**Tmem2 – Protein Tmem2, Rattus norvegicus**

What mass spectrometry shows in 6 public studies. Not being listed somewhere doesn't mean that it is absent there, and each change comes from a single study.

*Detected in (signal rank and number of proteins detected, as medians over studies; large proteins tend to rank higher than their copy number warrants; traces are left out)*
• cardiomyocytes: #2000 of 5500 (1 study)
• neurointermediate lobe of pituitary: #2500 of 7800 (1 study)
• R28 cells: #2500 of 4200 (1 study)
• right atrium: #3600 of 5700 (1 study)
• left atrium: #3700 of 5600 (1 study)

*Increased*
• membrane-enriched fraction of rat L6 myoblast cell line differentiated into myotubes; 1 day of differentiation vs undifferentiated myoblasts: 1.5x (n=3)
• membrane-enriched fraction of rat L6 myoblast cell line differentiated into myotubes; 3 days of differentiation vs undifferentiated myoblasts: 2.5x (n=3)
• membrane-enriched fraction of rat L6 myoblast cell line differentiated into myotubes; 7-day myotubes vs undifferentiated myoblasts: 3.6x (n=3)

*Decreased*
• rat INS-1E insulinoma cells; thapsigargin 200 nM (16 h) vs untreated: 1.6x (n=2)
• rat INS-1E insulinoma cells; thapsigargin 200 nM (24 h) vs untreated: 1.8x (n=2)